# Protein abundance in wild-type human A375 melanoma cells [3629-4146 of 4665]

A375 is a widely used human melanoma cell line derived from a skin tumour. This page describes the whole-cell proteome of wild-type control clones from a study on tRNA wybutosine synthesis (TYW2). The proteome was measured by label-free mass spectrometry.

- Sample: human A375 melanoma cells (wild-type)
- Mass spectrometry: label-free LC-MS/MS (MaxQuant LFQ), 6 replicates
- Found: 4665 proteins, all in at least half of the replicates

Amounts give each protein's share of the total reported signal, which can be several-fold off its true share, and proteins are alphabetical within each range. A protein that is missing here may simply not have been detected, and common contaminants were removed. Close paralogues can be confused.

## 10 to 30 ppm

| symbol | description |
| --- | --- |
| ABT1 | Activator of basal transcription 1 |
| ACAD11 | Acyl-CoA dehydrogenase family member 11 |
| ACADS | Short-chain specific acyl-CoA dehydrogenase, mitochondrial |
| ACAP2 | Arf-GAP with coiled-coil, ANK repeat and PH domain-containing protein 2 |
| ACBD5 | Acyl-CoA-binding domain-containing protein 5 |
| ACOT8 | Acyl-coenzyme A thioesterase 8 |
| ACOX3 | Peroxisomal acyl-coenzyme A oxidase 3 |
| ACP5 | Tartrate-resistant acid phosphatase type 5 |
| ACP6 | Lysophosphatidic acid phosphatase type 6 |
| ACSS2 | Acetyl-coenzyme A synthetase, cytoplasmic |
| ADA | Adenosine deaminase |
| ADD2 | Beta-adducin |
| AGA | N(4)-(beta-N-acetylglucosaminyl)-L-asparaginase |
| AGMO | Alkylglycerol monooxygenase |
| ALDH6A1 | Methylmalonate-semialdehyde/malonate-semialdehyde dehydrogenase [acylating], mitochondrial |
| ALG2 | Alpha-1,3/1,6-mannosyltransferase ALG2 |
| ANAPC1 | Anaphase-promoting complex subunit 1 |
| ANAPC2 | Anaphase-promoting complex subunit 2 |
| ANAPC5 | Anaphase-promoting complex subunit 5 |
| ANK3 | Ankyrin-3 |
| ANKRD52 | Serine/threonine-protein phosphatase 6 regulatory ankyrin repeat subunit C |
| ANKZF1 | tRNA endonuclease ANKZF1 |
| AP1S1 | AP-1 complex subunit sigma-1A |
| AP1S2 | AP-1 complex subunit sigma-2 |
| APOBEC3D | DNA dC->dU-editing enzyme APOBEC-3D |
| APP | Amyloid-beta precursor protein |
| ARFGAP3 | ADP-ribosylation factor GTPase-activating protein 3 |
| ARFGEF1 | Brefeldin A-inhibited guanine nucleotide-exchange protein 1 |
| ARHGAP35 | Rho GTPase-activating protein 35 |
| ARHGAP4 | Rho GTPase-activating protein 4 |
| ARHGAP5 | Rho GTPase-activating protein 5 |
| ARHGEF18 | Rho guanine nucleotide exchange factor 18 |
| ARID2 | AT-rich interactive domain-containing protein 2 |
| ARL2BP | ADP-ribosylation factor-like protein 2-binding protein |
| ARMC8 | Armadillo repeat-containing protein 8 |
| ARPIN | Arpin |
| ARRB2 | Beta-arrestin-2 |
| ASAP1 | Arf-GAP with SH3 domain, ANK repeat and PH domain-containing protein 1 |
| ASPSCR1 | Tether containing UBX domain for GLUT4 |
| ATAD2 | ATPase family AAA domain-containing protein 2 |
| ATF7IP | Activating transcription factor 7-interacting protein 1 |
| ATM | Serine-protein kinase ATM |
| ATP6V0A2 | V-type proton ATPase 116 kDa subunit a 2 |
| ATP6V1G1/ATP6V1G2 | V-type proton ATPase subunit G 1 |
| B3GAT3 | Galactosylgalactosylxylosylprotein 3-beta-glucuronosyltransferase 3 |
| BAG5 | BAG family molecular chaperone regulator 5 |
| BAIAP2L1 | BAR/IMD domain-containing adapter protein 2-like 1 |
| BAZ2A | Bromodomain adjacent to zinc finger domain protein 2A |
| BCAR3 | Breast cancer anti-estrogen resistance protein 3 |
| BCKDHA | 2-oxoisovalerate dehydrogenase subunit alpha, mitochondrial |
| BNIP1 | Vesicle transport protein SEC20 |
| BPHL | Serine hydrolase BPHL |
| BPTF | Nucleosome-remodeling factor subunit BPTF |
| BRAP | BRCA1-associated protein |
| BRD3 | Bromodomain-containing protein 3 |
| BRD8 | Bromodomain-containing protein 8 |
| C17orf75 | Protein Njmu-R1 |
| C2CD5 | C2 domain-containing protein 5 |
| C3orf38 | Uncharacterized protein C3orf38 |
| C5orf22 | UPF0489 protein C5orf22 |
| CALCOCO2 | Calcium-binding and coiled-coil domain-containing protein 2 |
| CAP2 | Adenylyl cyclase-associated protein 2 |
| CAPN5 | Calpain-5 |
| CASK | Peripheral plasma membrane protein CASK |
| CASP7 | Caspase-7 |
| CBX8 | Chromobox protein homolog 8 |
| CC2D1B | Coiled-coil and C2 domain-containing protein 1B |
| CCDC134 | Coiled-coil domain-containing protein 134 |
| CCDC50 | Coiled-coil domain-containing protein 50 |
| CCDC93 | Coiled-coil domain-containing protein 93 |
| CCDC97 | Coiled-coil domain-containing protein 97 |
| CCNH | Cyclin-H |
| CD47 | Leukocyte surface antigen CD47 |
| CDC42EP4 | Cdc42 effector protein 4 |
| CDS2 | Phosphatidate cytidylyltransferase 2 |
| CEMIP2 | Cell surface hyaluronidase CEMIP2 |
| CENPB | Major centromere autoantigen B |
| CFAP36 | Cilia- and flagella-associated protein 36 |
| CHD8 | Chromodomain-helicase-DNA-binding protein 8 |
| CHM | Rab proteins geranylgeranyltransferase component A 1 |
| CHML | Rab proteins geranylgeranyltransferase component A 2 |
| CHMP4B | Charged multivesicular body protein 4b |
| CHMP7 | Charged multivesicular body protein 7 |
| CHRAC1 | Chromatin accessibility complex protein 1 |
| CHURC1 | Protein Churchill |
| CLCC1 | Chloride channel CLIC-like protein 1 |
| CLPTM1L | Lipid scramblase CLPTM1L |
| CNTNAP3B/CNTNAP3 | Contactin-associated protein-like 3B |
| COG4 | Conserved oligomeric Golgi complex subunit 4 |
| COX6C | Cytochrome c oxidase subunit 6C |
| CPNE8 | Copine-8 |
| CPVL | Probable serine carboxypeptidase CPVL |
| CRABP2 | Cellular retinoic acid-binding protein 2 |
| CRIPT | Cysteine-rich PDZ-binding protein |
| CRTC1 | CREB-regulated transcription coactivator 1 |
| CTAG1A | Cancer/testis antigen 1 |
| CTTNBP2NL | CTTNBP2 N-terminal-like protein |
| CTU2 | Cytoplasmic tRNA 2-thiolation protein 2 |
| CUSTOS | Protein CUSTOS |
| CUX1 | Homeobox protein cut-like 1 |
| CYP20A1 | Cytochrome P450 20A1 |
| CYTH2/CYTH1/CYTH3 | Cytohesin-2 |
| DAB2 | Disabled homolog 2 |
| DAG1 | Dystroglycan 1 |
| DAPK3 | Death-associated protein kinase 3 |
| DAXX | Death domain-associated protein 6 |
| DCAF16 | DDB1- and CUL4-associated factor 16 |
| DCAF8 | DDB1- and CUL4-associated factor 8 |
| DCAKD | Dephospho-CoA kinase domain-containing protein |
| DCTN3 | Dynactin subunit 3 |
| DCTN5 | Dynactin subunit 5 |
| DCTN6 | Dynactin subunit 6 |
| DDX55 | ATP-dependent RNA helicase DDX55 |
| DENND4C | DENN domain-containing protein 4C |
| DGKA | Diacylglycerol kinase alpha |
| DHRS7B | Dehydrogenase/reductase SDR family member 7B |
| DHX40 | Probable ATP-dependent RNA helicase DHX40 |
| DICER1 | Endoribonuclease Dicer |
| DIP2B | Disco-interacting protein 2 homolog B |
| DLG1 | Disks large homolog 1 |
| DMAP1 | DNA methyltransferase 1-associated protein 1 |
| DNAJB4 | DnaJ homolog subfamily B member 4 |
| DNMBP | Dynamin-binding protein |
| DOCK1 | Dedicator of cytokinesis protein 1 |
| DOCK5 | Dedicator of cytokinesis protein 5 |
| DOHH | Deoxyhypusine hydroxylase |
| DPH2 | 2-(3-amino-3-carboxypropyl)histidine synthase subunit 2 |
| DPM3 | Dolichol-phosphate mannosyltransferase subunit 3 |
| DPP7 | Dipeptidyl peptidase 2 |
| DPY19L1 | Protein C-mannosyl-transferase DPY19L1 |
| DPYD | Dihydropyrimidine dehydrogenase [NADP(+)] |
| DSCC1 | Sister chromatid cohesion protein DCC1 |
| DST | Dystonin |
| DUS2 | tRNA-dihydrouridine(20) synthase [NAD(P)+]-like |
| DYNLT3 | Dynein light chain Tctex-type 3 |
| ECSIT | Evolutionarily conserved signaling intermediate in Toll pathway, mitochondrial |
| EEFSEC | Selenocysteine-specific elongation factor |
| EHBP1 | EH domain-binding protein 1 |
| EIF4EBP1 | Eukaryotic translation initiation factor 4E-binding protein 1 |
| ELL | RNA polymerase II elongation factor ELL |
| ELMO1 | Engulfment and cell motility protein 1 |
| ELMO2 | Engulfment and cell motility protein 2 |
| EMC4 | ER membrane protein complex subunit 4 |
| EML3 | Echinoderm microtubule-associated protein-like 3 |
| ENDOD1 | Endonuclease domain-containing 1 protein |
| EPB41L1 | Band 4.1-like protein 1 |
| EPB41L3 | Band 4.1-like protein 3 |
| ERC1 | ELKS/Rab6-interacting/CAST family member 1 |
| ERCC3 | General transcription and DNA repair factor IIH helicase/translocase subunit XPB |
| ERI1 | 3'-5' exoribonuclease 1 |
| EXOC8 | Exocyst complex component 8 |
| FAM136A | Protein FAM136A |
| FAM162A | Protein FAM162A |
| FAM20B | Glycosaminoglycan xylosylkinase |
| FAM241A | Uncharacterized protein FAM241A |
| FANCD2 | Fanconi anemia group D2 protein |
| FASTKD5 | FAST kinase domain-containing protein 5, mitochondrial |
| FCF1 | rRNA-processing protein FCF1 homolog |
| FHIP2A | FHF complex subunit HOOK interacting protein 2A |
| FNBP4 | Formin-binding protein 4 |
| FNDC3A | Fibronectin type-III domain-containing protein 3A |
| FNDC3B | Fibronectin type III domain-containing protein 3B |
| FXN | Frataxin, mitochondrial |
| FYCO1 | FYVE and coiled-coil domain-containing protein 1 |
| GDAP1 | Ganglioside-induced differentiation-associated protein 1 |
| GEMIN2 | Gem-associated protein 2 |
| GGA1 | ADP-ribosylation factor-binding protein GGA1 |
| GGPS1 | Geranylgeranyl pyrophosphate synthase |
| GINS1 | DNA replication complex GINS protein PSF1 |
| GLT8D1 | Glycosyltransferase 8 domain-containing protein 1 |
| GNB4 | Guanine nucleotide-binding protein subunit beta-4 |
| GOLGA4 | Golgin subfamily A member 4 |
| GOLGA7 | Golgin subfamily A member 7 |
| GOLIM4 | Golgi integral membrane protein 4 |
| GOLM2 | Protein GOLM2 |
| GOLPH3L | Golgi phosphoprotein 3-like |
| GOPC | Golgi-associated PDZ and coiled-coil motif-containing protein |
| GPAT4 | Glycerol-3-phosphate acyltransferase 4 |
| GPATCH11 | G patch domain-containing protein 11 |
| GPATCH8 | G patch domain-containing protein 8 |
| GPR180 | Integral membrane protein GPR180 |
| GTF2A1 | Transcription initiation factor IIA subunit 1 |
| GTF2H2C/GTF2H2 | General transcription factor IIH subunit 2-like protein |
| GTPBP3 | 5-taurinomethyluridine-[tRNA] synthase subunit GTPB3, mitochondrial |
| GUSB | Beta-glucuronidase |
| GXYLT1 | Glucoside xylosyltransferase 1 |
| H1-1 | Histone H1.1 |
| HDAC3 | Histone deacetylase 3 |
| HDDC2 | 5'-deoxynucleotidase HDDC2 |
| HDDC3 | Guanosine-3',5'-bis(diphosphate) 3'-pyrophosphohydrolase MESH1 |
| HEATR6 | HEAT repeat-containing protein 6 |
| HECTD3 | E3 ubiquitin-protein ligase HECTD3 |
| HELZ | Probable helicase with zinc finger domain |
| HMGXB4 | HMG domain-containing protein 4 |
| HOOK3 | Protein Hook homolog 3 |
| HSD17B7 | 3-keto-steroid reductase/17-beta-hydroxysteroid dehydrogenase 7 |
| HSF1 | Heat shock factor protein 1 |
| HTATIP2 | Protein HTATIP2 |
| IFT22 | Intraflagellar transport protein 22 homolog |
| IKBKG | NF-kappa-B essential modulator |
| INCENP | Inner centromere protein |
| INPP4B | Inositol polyphosphate 4-phosphatase type II |
| INTS1 | Integrator complex subunit 1 |
| INTS8 | Integrator complex subunit 8 |
| IRF3 | Interferon regulatory factor 3 |
| ISG20L2 | Interferon-stimulated 20 kDa exonuclease-like 2 |
| ITGA1 | Integrin alpha-1 |
| ITPK1 | Inositol-tetrakisphosphate 1-kinase |
| ITPR2 | Inositol 1,4,5-trisphosphate-gated calcium channel ITPR2 |
| JAM3 | Junctional adhesion molecule C |
| JUNB | Transcription factor JunB |
| KANK1 | KN motif and ankyrin repeat domain-containing protein 1 |
| KANK2 | KN motif and ankyrin repeat domain-containing protein 2 |
| KCMF1 | E3 ubiquitin-protein ligase KCMF1 |
| KDM2A | Lysine-specific demethylase 2A |
| KDM5C | Lysine-specific demethylase 5C |
| KIAA1143 | Uncharacterized protein KIAA1143 |
| KIDINS220 | Kinase D-interacting substrate of 220 kDa |
| KIF15 | Kinesin-like protein KIF15 |
| KIF1B | Kinesin-like protein KIF1B |
| KIF21A | Kinesin-like protein KIF21A |
| KIF22 | Kinesin-like protein KIF22 |
| KIF3B | Kinesin-like protein KIF3B |
| KIN | DNA/RNA-binding protein KIN17 |
| KYAT1 | Kynurenine--oxoglutarate transaminase 1 |
| L1RE1 | LINE-1 retrotransposable element ORF1 protein |
| L2HGDH | L-2-hydroxyglutarate dehydrogenase, mitochondrial |
| LAMTOR2 | Ragulator complex protein LAMTOR2 |
| LCMT1 | Leucine carboxyl methyltransferase 1 |
| LCMT2 | tRNA wybutosine-synthesizing protein 4 |
| LDLR | Low-density lipoprotein receptor |
| LEMD2 | LEM domain-containing protein 2 |
| LMAN2L | VIP36-like protein |
| LRRC57 | Leucine-rich repeat-containing protein 57 |
| LRRC8A | Volume-regulated anion channel subunit LRRC8A |
| LRRFIP2 | Leucine-rich repeat flightless-interacting protein 2 |
| LSG1 | Large subunit GTPase 1 homolog |
| LSM1 | U6 snRNA-associated Sm-like protein LSm1 |
| LSM7 | U6 snRNA-associated Sm-like protein LSm7 |
| LYN | Tyrosine-protein kinase Lyn |
| MAGEA10 | Melanoma-associated antigen 10 |
| MAN1B1 | Endoplasmic reticulum mannosyl-oligosaccharide 1,2-alpha-mannosidase |
| MAP4K5 | Mitogen-activated protein kinase kinase kinase kinase 5 |
| MARCHF5 | E3 ubiquitin-protein ligase MARCHF5 |
| MARS2 | Methionine--tRNA ligase, mitochondrial |
| MCAT | Malonyl-CoA-acyl carrier protein transacylase, mitochondrial |
| MCCC1 | Methylcrotonoyl-CoA carboxylase subunit alpha, mitochondrial |
| MED1 | Mediator of RNA polymerase II transcription subunit 1 |
| MED12 | Mediator of RNA polymerase II transcription subunit 12 |
| MED14 | Mediator of RNA polymerase II transcription subunit 14 |
| MED15 | Mediator of RNA polymerase II transcription subunit 15 |
| MED16 | Mediator of RNA polymerase II transcription subunit 16 |
| MED17 | Mediator of RNA polymerase II transcription subunit 17 |
| MED20 | Mediator of RNA polymerase II transcription subunit 20 |
| MED24 | Mediator of RNA polymerase II transcription subunit 24 |
| MED27 | Mediator of RNA polymerase II transcription subunit 27 |
| MED4 | Mediator of RNA polymerase II transcription subunit 4 |
| MED6 | Mediator of RNA polymerase II transcription subunit 6 |
| MEN1 | Menin |
| MFSD10 | Major facilitator superfamily domain-containing protein 10 |
| MGAT2 | Alpha-1,6-mannosyl-glycoprotein 2-beta-N-acetylglucosaminyltransferase |
| MICAL3 | [F-actin]-monooxygenase MICAL3 |
| MIER1 | Mesoderm induction early response protein 1 |
| MLH1 | DNA mismatch repair protein Mlh1 |
| MLLT1 | Protein ENL |
| MLST8 | Target of rapamycin complex subunit LST8 |
| MMP14 | Matrix metalloproteinase-14 |
| MNAT1 | CDK-activating kinase assembly factor MAT1 |
| MOCS3 | Adenylyltransferase and sulfurtransferase MOCS3 |
| MRC2 | C-type mannose receptor 2 |
| MRM1 | rRNA methyltransferase 1, mitochondrial |
| MRPS15 | Small ribosomal subunit protein uS15m |
| MRPS26 | Small ribosomal subunit protein mS26 |
| MT-ND4 | NADH-ubiquinone oxidoreductase chain 4 |
| MTFR1L | Mitochondrial fission regulator 1-like |
| MTMR14 | Phosphatidylinositol-3,5-bisphosphate 3-phosphatase MTMR14 |
| MTMR6 | Phosphatidylinositol-3,5-bisphosphate 3-phosphatase MTMR6 |
| MYL6B | Myosin light chain 6B |
| MYO5A | Unconventional myosin-Va |
| NAPRT | Nicotinate phosphoribosyltransferase |
| NAXD | ATP-dependent (S)-NAD(P)H-hydrate dehydratase |
| NBN | Nibrin |
| NCAPD3 | Condensin-2 complex subunit D3 |
| NCAPG2 | Condensin-2 complex subunit G2 |
| NCK1 | SH2/SH3 adapter protein NCK1 |
| NCS1 | Neuronal calcium sensor 1 |
| NDUFAF4 | NADH dehydrogenase [ubiquinone] 1 alpha subcomplex assembly factor 4 |
| NDUFC2 | NADH dehydrogenase [ubiquinone] 1 subunit C2 |
| NEFM | Neurofilament medium polypeptide |
| NELFE | Negative elongation factor E |
| NEMF | Ribosome quality control complex subunit NEMF |
| NEPRO | Nucleolus and neural progenitor protein |
| NF1 | Neurofibromin |
| NF2 | Merlin |
| NFXL1 | NF-X1-type zinc finger protein NFXL1 |
| NFYA | Nuclear transcription factor Y subunit alpha |
| NFYB | Nuclear transcription factor Y subunit beta |
| NISCH | Nischarin |
| NOL8 | Nucleolar protein 8 |
| NOP9 | Nucleolar protein 9 |
| NPC1L1 | NPC1-like intracellular cholesterol transporter 1 |
| NPEPL1 | Probable aminopeptidase NPEPL1 |
| NRF1 | Nuclear respiratory factor 1 |
| NSMCE4A | Non-structural maintenance of chromosomes element 4 homolog A |
| NUDT4 | Diphosphoinositol polyphosphate phosphohydrolase 2 |
| NUF2 | Kinetochore protein Nuf2 |
| NVL | Nuclear valosin-containing protein-like |
| ORC4 | Origin recognition complex subunit 4 |
| OTUD7B | OTU domain-containing protein 7B |
| OVCA2 | Esterase OVCA2 |
| PACS1 | Phosphofurin acidic cluster sorting protein 1 |
| PALLD | Palladin |
| PAN2 | PAN2-PAN3 deadenylation complex catalytic subunit PAN2 |
| PARS2 | Probable proline--tRNA ligase, mitochondrial |
| PBXIP1 | Pre-B-cell leukemia transcription factor-interacting protein 1 |
| PCBP4 | Poly(rC)-binding protein 4 |
| PDIA5 | Protein disulfide-isomerase A5 |
| PDK1 | [Pyruvate dehydrogenase (acetyl-transferring)] kinase isozyme 1, mitochondrial |
| PDLIM3 | PDZ and LIM domain protein 3 |
| PDXP | Chronophin |
| PGGT1B | Geranylgeranyl transferase type-1 subunit beta |
| PHF14 | PHD finger protein 14 |
| PHF2 | Lysine-specific demethylase PHF2 |
| PHF23 | PHD finger protein 23 |
| PHF8 | Histone lysine demethylase PHF8 |
| PHIP | PH-interacting protein |
| PHKB | Phosphorylase b kinase regulatory subunit beta |
| PI4KB | Phosphatidylinositol 4-kinase beta |
| PIGU | GPI-anchor transamidase component PIGU |
| PLD3 | 5'-3' exonuclease PLD3 |
| PLEKHO2 | Pleckstrin homology domain-containing family O member 2 |
| PLP1 | Myelin proteolipid protein |
| PLXNB2 | Plexin-B2 |
| POGLUT1 | Protein O-glucosyltransferase 1 |
| POLR1F | DNA-directed RNA polymerase I subunit RPA43 |
| POLR3E | DNA-directed RNA polymerase III subunit RPC5 |
| PPCS | Phosphopantothenate--cysteine ligase |
| PPIL2 | RING-type E3 ubiquitin-protein ligase PPIL2 |
| PPIP5K2 | Inositol hexakisphosphate and diphosphoinositol-pentakisphosphate kinase 2 |
| PPP3R1 | Calcineurin subunit B type 1 |
| PPP4R1 | Serine/threonine-protein phosphatase 4 regulatory subunit 1 |
| PRKAR2B | cAMP-dependent protein kinase type II-beta regulatory subunit |
| PRKD1 | Serine/threonine-protein kinase D1 |
| PRKD2 | Serine/threonine-protein kinase D2 |
| PRORP | Mitochondrial ribonuclease P catalytic subunit |
| PRPF39 | Pre-mRNA-processing factor 39 |
| PTER | N-acetyltaurine hydrolase |
| PTGR2 | Prostaglandin reductase 2 |
| PTP4A2 | Protein tyrosine phosphatase type IVA 2 |
| PTPMT1 | Phosphatidylglycerophosphatase and protein-tyrosine phosphatase 1 |
| PTPN14 | Tyrosine-protein phosphatase non-receptor type 14 |
| Q6ZSR9 | Uncharacterized protein FLJ45252 |
| RAB12 | Ras-related protein Rab-12 |
| RAB6B | Ras-related protein Rab-6B |
| RABGEF1 | Rab5 GDP/GTP exchange factor |
| RAD18 | E3 ubiquitin-protein ligase RAD18 |
| RAPGEF6 | Rap guanine nucleotide exchange factor 6 |
| RAPH1 | Ras-associated and pleckstrin homology domains-containing protein 1 |
| RASSF8 | Ras association domain-containing protein 8 |
| RBBP9 | Serine hydrolase RBBP9 |
| RBM19 | Probable RNA-binding protein 19 |
| RBM6 | RNA-binding protein 6 |
| RBMX2 | RNA-binding motif protein, X-linked 2 |
| RCCD1 | RCC1 domain-containing protein 1 |
| RDH14 | Retinol dehydrogenase 14 |
| RFX1 | MHC class II regulatory factor RFX1 |
| RIN1 | Ras and Rab interactor 1 |
| RIOX1 | Ribosomal oxygenase 1 |
| RMND1 | Required for meiotic nuclear division protein 1 homolog |
| RNF114 | E3 ubiquitin-protein ligase RNF114 |
| RNF126 | E3 ubiquitin-protein ligase RNF126 |
| RNF214 | RING finger protein 214 |
| RPTOR | Regulatory-associated protein of mTOR |
| RPUSD3 | Mitochondrial mRNA pseudouridine synthase RPUSD3 |
| RRM2B | Ribonucleoside-diphosphate reductase subunit M2 B |
| RWDD4 | RWD domain-containing protein 4 |
| SAP130 | Histone deacetylase complex subunit SAP130 |
| SARM1 | NAD(+) hydrolase SARM1 |
| SCAF11 | Protein SCAF11 |
| SCML2 | Sex comb on midleg-like protein 2 |
| SELENOF | Selenoprotein F |
| SETDB1 | Histone-lysine N-methyltransferase SETDB1 |
| SFSWAP | Splicing factor, suppressor of white-apricot homolog |
| SFXN4 | Sideroflexin-4 |
| SGPL1 | Sphingosine-1-phosphate lyase 1 |
| SGSH | N-sulphoglucosamine sulphohydrolase |
| SH3PXD2A | SH3 and PX domain-containing protein 2A |
| SHOC2 | Leucine-rich repeat protein SHOC-2 |
| SIN3B | Paired amphipathic helix protein Sin3b |
| SLAIN2 | SLAIN motif-containing protein 2 |
| SLC12A4 | Solute carrier family 12 member 4 |
| SLC1A4 | Neutral amino acid transporter A |
| SLC20A1 | Sodium-dependent phosphate transporter 1 |
| SLC33A1 | Acetyl-coenzyme A transporter 1 |
| SLC35F2 | Solute carrier family 35 member F2 |
| SLX9 | Ribosome biogenesis protein SLX9 homolog |
| SMG8 | Nonsense-mediated mRNA decay factor SMG8 |
| SMG9 | Nonsense-mediated mRNA decay factor SMG9 |
| SMYD3 | Histone-lysine N-methyltransferase SMYD3 |
| SNF8 | Vacuolar-sorting protein SNF8 |
| SNTB1 | Beta-1-syntrophin |
| SNX17 | Sorting nexin-17 |
| SNX18 | Sorting nexin-18 |
| SORBS3 | Vinexin |
| SORT1 | Sortilin |
| SOS1 | Son of sevenless homolog 1 |
| SPAG5 | Sperm-associated antigen 5 |
| SPATS2 | Spermatogenesis-associated serine-rich protein 2 |
| SPECC1L | Cytospin-A |
| SPOUT1 | 28S rRNA (uridine-N(3))-methyltransferase |
| SRBD1 | S1 RNA-binding domain-containing protein 1 |
| SRCAP | Helicase SRCAP |
| STARD3NL | STARD3 N-terminal-like protein |
| STAT2 | Signal transducer and activator of transcription 2 |
| STIM1 | Stromal interaction molecule 1 |
| STK38 | Serine/threonine-protein kinase 38 |
| STK39 | STE20/SPS1-related proline-alanine-rich protein kinase |
| STRBP | Spermatid perinuclear RNA-binding protein |
| STRIP1 | Striatin-interacting protein 1 |
| STX8 | Syntaxin-8 |
| SUDS3 | Sin3 histone deacetylase corepressor complex component SDS3 |
| SUGP1 | SURP and G-patch domain-containing protein 1 |
| SURF1 | Surfeit locus protein 1 |
| SVIL | Supervillin |
| SYF2 | Pre-mRNA-splicing factor SYF2 |
| SYVN1 | E3 ubiquitin-protein ligase synoviolin |
| TAF5 | Transcription initiation factor TFIID subunit 5 |
| TAF9/TAF9B | Transcription initiation factor TFIID subunit 9 |
| TAP1 | Antigen peptide transporter 1 |
| TARBP2 | RISC-loading complex subunit TARBP2 |
| TBC1D10B | TBC1 domain family member 10B |
| TBC1D23 | TBC1 domain family member 23 |
| TCAF1 | TRPM8 channel-associated factor 1 |
| TCF25 | Ribosome quality control complex subunit TCF25 |
| TEAD1/TEAD4/TEAD3/… | Transcriptional enhancer factor TEF-1 |
| TGS1 | Trimethylguanosine synthase |
| THADA | tRNA (32-2'-O)-methyltransferase regulator THADA |
| THG1L | Probable tRNA(His) guanylyltransferase |
| THTPA | Thiamine-triphosphatase |
| TIMELESS | Protein timeless homolog |
| TIMP3 | Metalloproteinase inhibitor 3 |
| TLK2 | Serine/threonine-protein kinase tousled-like 2 |
| TMED8 | Protein TMED8 |
| TMEM106B | Transmembrane protein 106B |
| TMEM192 | Transmembrane protein 192 |
| TMEM209 | Transmembrane protein 209 |
| TMEM223 | Transmembrane protein 223 |
| TMEM38B | Trimeric intracellular cation channel type B |
| TMEM65 | Transmembrane protein 65 |
| TMF1 | TATA element modulatory factor |
| TMLHE | Trimethyllysine dioxygenase, mitochondrial |
| TMTC3 | Protein O-mannosyl-transferase TMTC3 |
| TNFRSF10B | Tumor necrosis factor receptor superfamily member 10B |
| TOM1 | Target of Myb1 membrane trafficking protein |
| TP53 | Cellular tumor antigen p53 |
| TPX2 | Targeting protein for Xklp2 |
| TRAF2 | TNF receptor-associated factor 2 |
| TRAPPC11 | Trafficking protein particle complex subunit 11 |
| TRAPPC12 | Trafficking protein particle complex subunit 12 |
| TRIM24 | Transcription intermediary factor 1-alpha |
| TRIO | Triple functional domain protein |
| TRIP11 | Thyroid receptor-interacting protein 11 |
| TRIP4 | Activating signal cointegrator 1 |
| TRMT2A | tRNA (uracil-5-)-methyltransferase homolog A |
| TRMT5 | tRNA (guanine(37)-N(1))-methyltransferase |
| TRMT61B | tRNA (adenine(58)-N(1))-methyltransferase, mitochondrial |
| TRPV2 | Transient receptor potential cation channel subfamily V member 2 |
| TRUB1 | Pseudouridylate synthase TRUB1 |
| TSEN15 | tRNA-splicing endonuclease subunit Sen15 |
| TSPAN6 | Tetraspanin-6 |
| TTI1 | TELO2-interacting protein 1 homolog |
| TTI2 | TELO2-interacting protein 2 |
| TTYH3 | Protein tweety homolog 3 |
| TUBGCP4 | Gamma-tubulin complex component 4 |
| TUSC3 | Dolichyl-diphosphooligosaccharide--protein glycosyltransferase subunit TUSC3 |
| TXNIP | Thioredoxin-interacting protein |
| TXNL4A | Thioredoxin-like protein 4A |
| UAP1L1 | UDP-N-acetylhexosamine pyrophosphorylase-like protein 1 |
| UBAC2 | Ubiquitin-associated domain-containing protein 2 |
| UNC119B | Protein unc-119 homolog B |
| UPF3B | Regulator of nonsense transcripts 3B |
| UPP1 | Uridine phosphorylase 1 |
| UQCC2 | Ubiquinol-cytochrome c reductase complex assembly factor 2 |
| USP28 | Ubiquitin carboxyl-terminal hydrolase 28 |
| USP34 | Ubiquitin carboxyl-terminal hydrolase 34 |
| USP48 | Ubiquitin carboxyl-terminal hydrolase 48 |
| UTP23 | rRNA-processing protein UTP23 homolog |
| VEZF1 | Vascular endothelial zinc finger 1 |
| VGF | Neurosecretory protein VGF |
| VPS11 | Vacuolar protein sorting-associated protein 11 homolog |
| VPS33A | Vacuolar protein sorting-associated protein 33A |
| VPS51 | Vacuolar protein sorting-associated protein 51 homolog |
| VPS53 | Vacuolar protein sorting-associated protein 53 homolog |
| WARS2 | Tryptophan--tRNA ligase, mitochondrial |
| WASHC3 | WASH complex subunit 3 |
| WDR44 | WD repeat-containing protein 44 |
| WLS | Protein wntless homolog |
| WNK4 | Serine/threonine-protein kinase WNK4 |
| WRNIP1 | ATPase WRNIP1 |
| WWTR1 | WW domain-containing transcription regulator protein 1 |
| XIAP | E3 ubiquitin-protein ligase XIAP |
| XPO4 | Exportin-4 |
| YES1 | Tyrosine-protein kinase Yes |
| YTHDC2 | 3'-5' RNA helicase YTHDC2 |
| YTHDF1 | YTH domain-containing family protein 1 |
| ZC3H13 | Zinc finger CCCH domain-containing protein 13 |
| ZC3HC1 | Zinc finger C3HC-type protein 1 |
| ZCCHC17 | Zinc finger CCHC domain-containing protein 17 |
| ZFC3H1 | Zinc finger C3H1 domain-containing protein |
| ZFP91 | E3 ubiquitin-protein ligase ZFP91 |
| ZFPL1 | Zinc finger protein-like 1 |
| ZFYVE16 | Zinc finger FYVE domain-containing protein 16 |
| ZMYM4 | Zinc finger MYM-type protein 4 |
| ZNF346 | Zinc finger protein 346 |
| ZNF687 | Zinc finger protein 687 |
| ZNF768 | Zinc finger protein 768 |
| ZNF787 | Zinc finger protein 787 |
| ZYG11B | Protein zyg-11 homolog B |